Title: Intestinal biopsy proteome in newly diagnosed Crohn's disease compared with healthy controls (1 to 238 of 476)

Ileal or colonic biopsies from treatment-naive patients newly diagnosed with Crohn's disease were compared with biopsies from healthy controls using label-free mass spectrometry. Crohn's disease is a chronic, patchy, transmural inflammation that can affect any part of the gut, most often the terminal ileum. Biopsies from both the ileum and the colon are pooled within each group.

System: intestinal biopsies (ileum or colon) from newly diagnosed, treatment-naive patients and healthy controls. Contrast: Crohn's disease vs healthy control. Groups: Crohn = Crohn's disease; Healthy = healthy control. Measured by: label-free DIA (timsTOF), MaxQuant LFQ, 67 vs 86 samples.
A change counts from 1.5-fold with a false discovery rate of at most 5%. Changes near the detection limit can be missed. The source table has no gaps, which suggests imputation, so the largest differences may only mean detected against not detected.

Of 2583 proteins compared, 236 were higher and 240 lower in “Crohn” than in “Healthy”.

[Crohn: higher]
gene_name	name	factor	q
ELANE	Neutrophil elastase	32×	1e-30
MPO	Myeloperoxidase	30×	2e-24
LTF	Lactotransferrin	25×	3e-21
AZU1	Azurocidin	24×	1e-30
PRTN3	Myeloblastin	18×	2e-25
MMP9	Matrix metalloproteinase-9	7.8×	6e-15
S100A9	Protein S100-A9	7.2×	2e-09
DUOX2	Dual oxidase 2	6.6×	8e-11
DMBT1	Scavenger receptor cysteine-rich domain-containing protein DMBT1	6.5×	5e-08
PPP1R18	Phostensin	5.4×	6e-13
HP	Haptoglobin	4.8×	5e-10
NOS2	Nitric oxide synthase, inducible	4.7×	4e-09
IGHM	Immunoglobulin heavy constant mu	4.3×	7e-13
HK3	Hexokinase-3	4×	3e-07
LCN2	Neutrophil gelatinase-associated lipocalin	3.8×	4e-09
WAS	Actin nucleation-promoting factor WAS	3.7×	6e-10
MMP8	Neutrophil collagenase	3.6×	4e-09
APOE	Apolipoprotein E	3.6×	1e-08
ITGB2	Integrin beta-2	3.6×	7e-10
IGLV8-61	Immunoglobulin lambda variable 8-61	3.4×	2e-08
SERPINA3	Alpha-1-antichymotrypsin	3.4×	1e-09
IGHV3-74	Immunoglobulin heavy variable 3-74	3.3×	8e-10
HCLS1	Hematopoietic lineage cell-specific protein	3.3×	3e-08
HVCN1	Voltage-gated hydrogen channel 1	3.3×	2e-12
GCA	Grancalcin	3.2×	2e-08
APOL2	Apolipoprotein L2	3.1×	1e-07
WARS1	Tryptophan--tRNA ligase, cytoplasmic	3.1×	3e-12
ITGAM	Integrin alpha-M	3.1×	4e-13
WIPF1	WAS/WASL-interacting protein family member 1	3×	1e-07
S100A8	Protein S100-A8	3×	2e-06
NAMPT	Nicotinamide phosphoribosyltransferase	3×	2e-06
FKBP11	Peptidyl-prolyl cis-trans isomerase FKBP11	2.9×	6e-09
IGLC2	Immunoglobulin lambda constant 2	2.9×	0.0001
FGA	Fibrinogen alpha chain	2.9×	7e-05
FOLH1	Glutamate carboxypeptidase 2	2.9×	3e-07
KYNU	Kynureninase	2.8×	5e-05
CLC	Galectin-10	2.8×	3e-05
SERPINB9	Serpin B9	2.8×	1e-10
STAT1	Signal transducer and activator of transcription 1-alpha/beta	2.8×	1e-10
FGG	Fibrinogen gamma chain	2.7×	4e-10
LMAN1	Protein ERGIC-53	2.7×	4e-09
IGKV2-29	Immunoglobulin kappa variable 2-29	2.7×	9e-09
C9	Complement component C9	2.6×	2e-05
NFKB2	Nuclear factor NF-kappa-B p100 subunit	2.6×	8e-07
PXDN	Peroxidasin homolog	2.6×	2e-07
INPP5D	Phosphatidylinositol 3,4,5-trisphosphate 5-phosphatase 1	2.5×	4e-07
IGLV1-47	Immunoglobulin lambda variable 1-47	2.5×	0.0007
PTPN1	Tyrosine-protein phosphatase non-receptor type 1	2.4×	2e-05
IGKV3-11	Immunoglobulin kappa variable 3-11	2.4×	7e-08
ARAP1	Arf-GAP with Rho-GAP domain, ANK repeat and PH domain-containing protein 1	2.4×	4e-06
ZYX	Zyxin	2.4×	7e-06
GBP1	Guanylate-binding protein 1	2.4×	5e-06
RPL22L1	Ribosomal protein eL22-like	2.4×	3e-06
FGB	Fibrinogen beta chain	2.4×	4e-07
NACA	Nascent polypeptide-associated complex subunit alpha, muscle-specific form	2.4×	1e-05
HMGCS1	Hydroxymethylglutaryl-CoA synthase, cytoplasmic	2.4×	3e-05
PSME2	Proteasome activator complex subunit 2	2.4×	4e-09
PYCR1	Pyrroline-5-carboxylate reductase 1, mitochondrial	2.4×	1e-06
SURF4	Surfeit locus protein 4	2.3×	2e-06
LYN	Tyrosine-protein kinase Lyn	2.3×	4e-06
PHGDH	D-3-phosphoglycerate dehydrogenase	2.3×	1e-06
IL16	Pro-interleukin-16	2.3×	2e-05
TCIRG1	V-type proton ATPase 116 kDa subunit a 3	2.3×	3e-05
SERPING1	Plasma protease C1 inhibitor	2.3×	2e-06
CR1	Complement receptor type 1	2.3×	0.003
LYZ	Lysozyme C	2.3×	0.0004
FMNL1	Formin-like protein 1	2.2×	0.0004
ASS1	Argininosuccinate synthase	2.2×	4e-05
PML	Protein PML	2.2×	8e-08
RPS20	Small ribosomal subunit protein uS10	2.2×	2e-07
DBN1	Drebrin	2.2×	5e-05
VAV1	Proto-oncogene vav	2.2×	5e-06
C4B	Complement C4-B	2.2×	1e-08
GDI1	Rab GDP dissociation inhibitor alpha	2.2×	0.0005
TAP1	Antigen peptide transporter 1	2.2×	1e-06
POTEKP	Putative beta-actin-like protein 3	2.2×	5e-05
LSP1	Lymphocyte-specific protein 1	2.1×	3e-06
RNF213	E3 ubiquitin-protein ligase RNF213	2.1×	4e-10
PTPN6	Tyrosine-protein phosphatase non-receptor type 6	2.1×	1e-06
MX2	Interferon-induced GTP-binding protein Mx2	2.1×	3e-05
IGKV3-20	Immunoglobulin kappa variable 3-20	2.1×	4e-05
RAC2	Ras-related C3 botulinum toxin substrate 2	2.1×	0.0002
RPL27	Large ribosomal subunit protein eL27	2.1×	0.01
SRPRB	Signal recognition particle receptor subunit beta	2.1×	0.0004
LDHB	L-lactate dehydrogenase B chain	2.1×	0.006
SERPINH1	Serpin H1	2.1×	3e-05
C3	Complement C3	2.1×	1e-09
TAPBP	Tapasin	2.1×	8e-05
PSMA4	Proteasome subunit alpha type-4	2.1×	1e-06
HELZ2	3'-5' exoribonuclease HELZ2	2×	5e-05
PPP3CA	Protein phosphatase 3 catalytic subunit alpha	2×	0.0002
SEC23IP	SEC23-interacting protein	2×	6e-05
ISG20	Interferon-stimulated gene 20 kDa protein	2×	3e-08
PSMB8	Proteasome subunit beta type-8	2×	0.0007
MYO1F	Unconventional myosin-If	2×	0.001
RPLP2	Large ribosomal subunit protein P2	2×	0.0001
CYBB	NADPH oxidase 2	2×	4e-05
TYMP	Thymidine phosphorylase	2×	0.0002
GRAP2	GRB2-related adapter protein 2	2×	0.003
PAK2	Serine/threonine-protein kinase PAK 2	2×	0.001
RPL35A	Large ribosomal subunit protein eL33	2×	7e-05
TXLNA	Alpha-taxilin	1.9×	5e-06
PTPRCAP	Protein tyrosine phosphatase receptor type C-associated protein	1.9×	0.002
H4C1	Histone H4	1.9×	1e-05
COL7A1	Collagen alpha-1(VII) chain	1.9×	0.001
DERL1	Derlin-1	1.9×	0.001
UBAP2L	Ubiquitin-associated protein 2-like	1.9×	0.0004
ACBD3	Golgi resident protein GCP60	1.9×	0.0005
IGKV2D-28	Immunoglobulin kappa variable 2D-28	1.9×	2e-06
SF3A1	Splicing factor 3A subunit 1	1.9×	2e-05
HSPH1	Heat shock protein 105 kDa	1.9×	0.001
LAP3	Cytosol aminopeptidase	1.9×	2e-08
IGHG1	Immunoglobulin heavy constant gamma 1	1.9×	0.0007
ORM1	Alpha-1-acid glycoprotein 1	1.9×	2e-05
PSMB10	Proteasome subunit beta type-10	1.9×	0.004
MZB1	Marginal zone B- and B1-cell-specific protein	1.9×	8e-05
SERPINA1	Alpha-1-antitrypsin	1.9×	0.01
A2M	Alpha-2-macroglobulin	1.8×	5e-07
BASP1	Brain acid soluble protein 1	1.8×	0.03

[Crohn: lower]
gene	protein	factor	q
HMGCS2	Hydroxymethylglutaryl-CoA synthase, mitochondrial	11×	8e-15
BDH1	D-beta-hydroxybutyrate dehydrogenase, mitochondrial	5.4×	7e-13
CYP2J2	Cytochrome P450 2J2	4.9×	3e-12
PADI2	Protein-arginine deiminase type-2	4.4×	4e-09
ACAA1	3-ketoacyl-CoA thiolase, peroxisomal	4.2×	1e-08
ABCB1	ATP-dependent translocase ABCB1	4.2×	2e-07
UGT2A3	UDP-glucuronosyltransferase 2A3	4.2×	6e-12
ASPN	Asporin	3.6×	1e-08
ICOSLG	ICOS ligand	3.5×	7e-12
AGMAT	Guanidino acid hydrolase, mitochondrial	3.5×	8e-10
ZG16	Zymogen granule membrane protein 16	3.4×	8e-07
HSD11B2	11-beta-hydroxysteroid dehydrogenase type 2	3.3×	8e-09
COQ9	Ubiquinone biosynthesis protein COQ9, mitochondrial	3.3×	3e-12
ANXA13	Annexin A13	3.3×	5e-08
PLCD1	1-phosphatidylinositol 4,5-bisphosphate phosphodiesterase delta-1	3.2×	3e-05
DHRS11	Dehydrogenase/reductase SDR family member 11	3.2×	9e-10
CHDH	Choline dehydrogenase, mitochondrial	3.2×	3e-12
CAPN5	Calpain-5	3.2×	8e-11
ECHDC2	Enoyl-CoA hydratase domain-containing protein 2, mitochondrial	3×	4e-13
SMPD3	Sphingomyelin phosphodiesterase 3	3×	1e-06
MAOA	Amine oxidase [flavin-containing] A	3×	2e-10
PTPRF	Receptor-type tyrosine-protein phosphatase F	3×	1e-13
SHMT1	Serine hydroxymethyltransferase, cytosolic	3×	4e-08
AKR1B10	Aldo-keto reductase family 1 member B10	3×	3e-06
CPA3	Mast cell carboxypeptidase A	2.9×	2e-06
ACOX1	Peroxisomal acyl-coenzyme A oxidase 1	2.8×	8e-09
UGT1A10	UDP-glucuronosyltransferase 1A10	2.8×	1e-11
CMA1	Chymase	2.8×	2e-06
TMC4	Voltage-gated chloride channel TMC4	2.8×	2e-05
PTGR3	Prostaglandin reductase 3	2.7×	3e-05
NEU1	Sialidase-1	2.6×	3e-09
PDZD11	PDZ domain-containing protein 11	2.6×	2e-06
TRPM4	Transient receptor potential cation channel subfamily M member 4	2.6×	2e-07
ST14	Suppressor of tumorigenicity 14 protein	2.6×	2e-09
ENTPD5	Nucleoside diphosphate phosphatase ENTPD5	2.6×	2e-08
PFN2	Profilin-2	2.5×	9e-08
CES2	Cocaine esterase	2.5×	2e-06
ENDOG	Endonuclease G, mitochondrial	2.5×	5e-05
ACOX2	Peroxisomal acyl-coenzyme A oxidase 2	2.5×	6e-05
CYP2S1	Cytochrome P450 2S1	2.5×	3e-12
SLC27A4	Long-chain fatty acid transport protein 4	2.4×	8e-06
DDC	Aromatic-L-amino-acid decarboxylase	2.4×	0.0004
MRPS14	Small ribosomal subunit protein uS14m	2.4×	2e-06
PCK2	Phosphoenolpyruvate carboxykinase [GTP], mitochondrial	2.4×	1e-06
ABHD11	sn-1-specific diacylglycerol lipase ABHD11	2.4×	3e-10
DECR2	Peroxisomal 2,4-dienoyl-CoA reductase [(3E)-enoyl-CoA-producing]	2.4×	1e-05
DDX28	Probable ATP-dependent RNA helicase DDX28	2.4×	1e-05
ARSL	Arylsulfatase L	2.4×	0.0001
EHHADH	Peroxisomal bifunctional enzyme	2.4×	2e-08
ITGA3	Integrin alpha-3	2.4×	1e-08
PCSK1N	ProSAAS	2.4×	3e-11
ELMO3	Engulfment and cell motility protein 3	2.4×	6e-11
CLCN2	Chloride channel protein 2	2.4×	0.0002
SDHA	Succinate dehydrogenase [ubiquinone] flavoprotein subunit, mitochondrial	2.3×	1e-09
ATP8B1	Phospholipid-transporting ATPase IC	2.3×	1e-07
TARS2	Threonine--tRNA ligase, mitochondrial	2.3×	4e-11
ACOX3	Peroxisomal acyl-coenzyme A oxidase 3	2.3×	0.001
FAAH	Fatty-acid amide hydrolase 1	2.3×	0.0003
MTMR11	Myotubularin-related protein 11	2.3×	3e-06
UQCRQ	Cytochrome b-c1 complex subunit 8	2.3×	2e-05
GDPD3	Lysophospholipase D GDPD3	2.3×	0.0002
CYP27A1	Sterol 26-hydroxylase, mitochondrial	2.3×	0.0002
MISP3	Uncharacterized protein MISP3	2.3×	3e-05
TMEM30B	Cell cycle control protein 50B	2.3×	0.0003
HSD17B2	17-beta-hydroxysteroid dehydrogenase type 2	2.3×	7e-06
FUCA1	Tissue alpha-L-fucosidase	2.3×	3e-08
SULT1B1	Sulfotransferase 1B1	2.3×	0.0007
HMCN2	Hemicentin-2	2.3×	0.0009
SUGCT	Succinyl-CoA:glutarate CoA-transferase	2.3×	8e-07
MPST	3-mercaptopyruvate sulfurtransferase	2.3×	1e-07
MLYCD	Malonyl-CoA decarboxylase, mitochondrial	2.2×	2e-07
OGN	Mimecan	2.2×	4e-07
MBLAC2	Acyl-coenzyme A thioesterase MBLAC2	2.2×	2e-05
MYO1D	Unconventional myosin-Id	2.2×	5e-10
SARS2	Serine--tRNA ligase, mitochondrial	2.2×	8e-06
ATP1B1	Sodium/potassium-transporting ATPase subunit beta-1	2.2×	0.004
CLYBL	Citramalyl-CoA lyase, mitochondrial	2.2×	0.0004
PRODH	Proline dehydrogenase 1, mitochondrial	2.2×	0.003
CYP4F2	Cytochrome P450 4F2	2.2×	0.002
UBAC2	Ubiquitin-associated domain-containing protein 2	2.1×	0.0004
CCDC22	Coiled-coil domain-containing protein 22	2.1×	0.0004
TST	Thiosulfate sulfurtransferase	2.1×	2e-08
PKLR	Pyruvate kinase PKLR	2.1×	0.01
NNT	NAD(P) transhydrogenase, mitochondrial	2.1×	9e-06
PC	Pyruvate carboxylase, mitochondrial	2.1×	1e-10
NDUFA13	NADH dehydrogenase [ubiquinone] 1 alpha subcomplex subunit 13	2.1×	2e-07
ACSL5	Long-chain-fatty-acid--CoA ligase 5	2.1×	2e-05
CPO	Carboxypeptidase O	2.1×	0.03
HDHD5	Haloacid dehalogenase-like hydrolase domain-containing 5	2.1×	0.0005
AGAP1	Arf-GAP with GTPase, ANK repeat and PH domain-containing protein 1	2.1×	1e-05
EPHX2	Bifunctional epoxide hydrolase 2	2.1×	7e-05
ABCG2	Broad substrate specificity ATP-binding cassette transporter ABCG2	2.1×	0.0009
GPD2	Glycerol-3-phosphate dehydrogenase, mitochondrial	2.1×	3e-08
NDUFS3	NADH dehydrogenase [ubiquinone] iron-sulfur protein 3, mitochondrial	2.1×	2e-07
HSD17B11	Estradiol 17-beta-dehydrogenase 11	2.1×	5e-06
PTPRK	Receptor-type tyrosine-protein phosphatase kappa	2.1×	0.0003
COQ5	2-methoxy-6-polyprenyl-1,4-benzoquinol methylase, mitochondrial	2.1×	1e-07
DSC2	Desmocollin-2	2×	4e-08
MRPL39	Large ribosomal subunit protein mL39	2×	1e-05
ATP5F1C	ATP synthase F(1) complex subunit gamma, mitochondrial	2×	1e-07
EPS8L2	Epidermal growth factor receptor kinase substrate 8-like protein 2	2×	0.002
EPB41L1	Band 4.1-like protein 1	2×	4e-06
PROCR	Endothelial protein C receptor	2×	3e-06
SLC27A1	Long-chain fatty acid transport protein 1	2×	0.002
FXN	Frataxin, mitochondrial	2×	0.0005
MTCH2	Mitochondrial carrier homolog 2	2×	1e-07
MAOB	Amine oxidase [flavin-containing] B	2×	2e-05
GPA33	Cell surface A33 antigen	2×	6e-06
ACADS	Short-chain specific acyl-CoA dehydrogenase, mitochondrial	2×	4e-06
LAMA2	Laminin subunit alpha-2	2×	0.0001
ARHGEF16	Rho guanine nucleotide exchange factor 16	2×	3e-05
HADH	Hydroxyacyl-coenzyme A dehydrogenase, mitochondrial	2×	1e-07
MRPS34	Small ribosomal subunit protein mS34	2×	4e-05
D2HGDH	D-2-hydroxyglutarate dehydrogenase, mitochondrial	2×	0.0006
SLC25A13	Electrogenic aspartate/glutamate antiporter SLC25A13, mitochondrial	1.9×	7e-06
S100A10	Protein S100-A10	1.9×	0.003
GATM	Glycine amidinotransferase, mitochondrial	1.9×	3e-05
CKB	Creatine kinase B-type	1.9×	0.04
AUH	Methylglutaconyl-CoA hydratase, mitochondrial	1.9×	0.002

Neutrophil granule proteins (neutrophil elastase, myeloperoxidase, lactotransferrin, azurocidin, proteinase 3, MMP8 and MMP9) and calprotectin subunit S100A9 are strongly raised, which mainly reflects neutrophils infiltrating the inflamed mucosa. Epithelial metabolic enzymes fall, including those of ketone body synthesis (HMGCS2, BDH1), peroxisomal fatty acid oxidation (ACAA1, ACOX1) and glucuronidation, along with the mast cell proteases CPA3 and chymase. Much of the change therefore reflects a shift in cell composition within the biopsy, not only changes inside individual cells. The 67 Crohn's and 86 control biopsies come from at most 50 patients and 51 controls, some giving both ileal and colonic samples, so replicates are not all separate individuals.